Title: Small ribosomal subunit protein eS17 (RPS17), Oryctolagus cuniculus

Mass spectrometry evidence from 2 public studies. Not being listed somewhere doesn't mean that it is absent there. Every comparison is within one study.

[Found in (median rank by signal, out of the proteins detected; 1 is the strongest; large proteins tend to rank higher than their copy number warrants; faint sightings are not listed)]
- liver (Oryctolagus cuniculus with Rabbit haemorrhagic disease virus) | rank 340 of 1200 (1 study)
- heart left ventricle | rank 740 of 4300 (1 study)
- liver | rank 420 of 1100 (1 study)